LOC100170756, Uncharacterized protein in Glycine max

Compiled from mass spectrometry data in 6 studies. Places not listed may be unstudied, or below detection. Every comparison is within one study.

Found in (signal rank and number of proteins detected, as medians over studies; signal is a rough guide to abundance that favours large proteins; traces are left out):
* leaf (Glycine max with Tetranychus urticae); rank 260 of 840 (1 study)
* radicle; rank 540 of 3100 (1 study)
* alternative protein food; rank 760 of 4300 (1 study)
* root; rank 1000 of 5500 (1 study)
* leaf; rank 1100 of 1800 (3 studies, 510 to 2600)